# PFOA exposure and the liver lipidome of male humanized PPARα mice

Male mice expressing human in place of mouse PPARα were fed a Western-style diet and drank PFOA-containing or sucrose vehicle water for 6-7 weeks. PFOA is a persistent perfluorinated pollutant that activates PPARα, the master regulator of hepatic fatty acid oxidation, and other nuclear receptors. The study asked whether such exposure reproduces lipid changes seen in human fatty liver disease.

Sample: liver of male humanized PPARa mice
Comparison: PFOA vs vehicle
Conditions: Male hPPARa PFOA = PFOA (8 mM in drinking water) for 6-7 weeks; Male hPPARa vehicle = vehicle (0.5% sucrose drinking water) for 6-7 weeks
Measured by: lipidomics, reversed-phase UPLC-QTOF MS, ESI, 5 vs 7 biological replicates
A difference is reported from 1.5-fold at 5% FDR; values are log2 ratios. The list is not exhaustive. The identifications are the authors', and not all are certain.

Of 173 compounds tested, 63 were higher and 25 lower in “Male hPPARa PFOA” than in “Male hPPARa vehicle”.

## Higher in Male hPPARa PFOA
name	log2 ratio	same direction in
TG 50:5	+3.3	5/5
TG 49:3	+2.9	5/5
TG 53:2	+2.9	5/5
TG 14:0_18:2_18:2	+2.9	5/5
TG 48:3	+2.7	5/5
TG 47:2	+2.6	5/5
TG 50:3	+2.6	5/5
TG 14:0_18:1_18:1	+2.6	5/5
TG 16:0_18:2_18:3	+2.5	5/5
TG 49:2	+2.5	5/5
TG 52:5	+2.5	5/5
TG 12:0_18:1_18:1 or TG 14:0_16:0_18:2	+2.4	5/5
TG 50:2	+2.4	5/5
TG 51:2	+2.4	5/5
TG 51:4	+2.4	5/5
TG 51:3	+2.4	5/5
TG 52:2	+2.4	5/5
TG 12:0_16:0_18:2	+2.3	5/5
TG 14:0_16:0_18:1	+2.3	5/5
TG 50:1	+2.2	5/5
TG 16:0_16:0_16:0	+2.2	5/5
TG 16:0_18:0_18:1	+2.2	5/5
TG 48:1	+2.1	5/5
TG 52:4	+2.1	5/5
TG 16:0_18:2_18:2	+2.0	5/5
TG 52:3	+2.0	5/5
TG 54:3	+2.0	5/5
TG 16:0_18:1_18:1	+2.0	5/5
TG 12:0_16:1_18:1	+1.9	5/5
TG 53:3	+1.9	5/5
TG 53:4	+1.8	5/5
TG 18:1_18:1_18:1	+1.8	5/5
LPE 18:1	+1.8	5/5
TG 16:0_18:1_18:2	+1.8	5/5
TG 54:2	+1.7	5/5
TG 50:0	+1.7	5/5
TG 47:1	+1.7	5/5
TG 53:5	+1.7	5/5
TG 56:3	+1.7	5/5
LPC 20:3	+1.6	5/5
LPC 16:1	+1.6	5/5
PC 38:3	+1.5	5/5
TG 18:1_18:1_18:2	+1.4	5/5
TG 49:1	+1.4	5/5
DG 18:1_18:1	+1.3	5/5
TG 54:4	+1.3	5/5
PC 37:3	+1.3	5/5
TG 51:1	+1.2	5/5
TG 54:6	+1.2	5/5
TG 48:0	+1.1	5/5
LPC 16:0	+1.1	5/5
PC 36:3	+1.1	5/5
LPC 18:1	+1.1	5/5
PC 38:2	+1.1	5/5
TG 56:2	+1.1	5/5
TG 54:5	+1.0	5/5
PC 32:1	+0.9	5/5
PC 34:3	+0.9	5/5
TG 18:1_18:2_18:2	+0.8	5/5
PC 33:1	+0.8	5/5
PC 16:0_18:1	+0.6	5/5
PC 38:6	+0.6	5/5
Cer 18:1;O2/24:1	+0.6	5/5

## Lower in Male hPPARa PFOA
molecule	log2 ratio	same direction in
SM 39:1;O2	-2.6	5/5
SM 40:1;O2	-2.0	5/5
CE 20:3	-1.9	5/5
SM 40:2;O2	-1.7	5/5
SM 38:2;O2	-1.7	5/5
CE 20:4	-1.6	5/5
PC O-40:6	-1.5	5/5
HexCer 18:1;O2/22:0	-1.5	5/5
PC O-34:3	-1.4	5/5
CE 18:2	-1.2	5/5
SM 36:2;O2	-1.2	5/5
TG 60:7	-1.1	5/5
SM 41:1;O2	-1.0	5/5
SM 36:1;O2	-1.0	5/5
SM 36:0;O2	-0.9	5/5
SM 41:2;O2	-0.9	5/5
Cer 18:1;O2/22:0	-0.8	5/5
HexCer 18:1;O2/24:0	-0.8	5/5
PC 40:8	-0.7	5/5
PE P-18:0/22:6	-0.7	5/5
CE 16:0	-0.7	5/5
SM 42:3;O2	-0.7	5/5
PC 18:0_18:0	-0.6	5/5
Cer 18:1;O2/14:0	-0.6	5/5
PC 37:4	-0.6	5/5

Most triacylglycerols rise, most strongly shorter species of 47 to 53 carbons, while the very long, highly unsaturated TG 60:7 falls. Sphingomyelins, hexosylceramides and cholesteryl esters of 20:3 and 20:4 fall. Because PFOA acts on several receptors, not all of these changes need run through PPARα.